Eukaryotic translation initiation factor 3 subunit E (LOC100788418), Glycine max [I1LA47]

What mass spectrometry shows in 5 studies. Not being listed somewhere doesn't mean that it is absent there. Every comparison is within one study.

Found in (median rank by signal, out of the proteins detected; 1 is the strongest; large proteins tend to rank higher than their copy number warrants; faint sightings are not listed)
- root	rank 440 of 5500 (1 study)
- seed	rank 470 of 3500 (1 study)
- leaf	rank 980 of 4500 (2 studies, 760 to 1200)
- alternative protein food	rank 2400 of 4300 (1 study)